# Macaca fascicularis GPSM1 G protein signaling modulator 1

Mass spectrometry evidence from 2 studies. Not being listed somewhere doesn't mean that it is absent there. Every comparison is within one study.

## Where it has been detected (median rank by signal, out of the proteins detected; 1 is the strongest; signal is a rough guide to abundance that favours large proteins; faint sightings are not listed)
cerebral cortex  rank 2700 of 5300 (1 study)
spinal cord  rank 3000 of 5200 (1 study)

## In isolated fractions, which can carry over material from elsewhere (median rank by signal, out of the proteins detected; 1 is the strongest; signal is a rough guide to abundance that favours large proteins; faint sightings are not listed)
cerebral cortex, synaptosomes  rank 2200 of 7900 (1 study)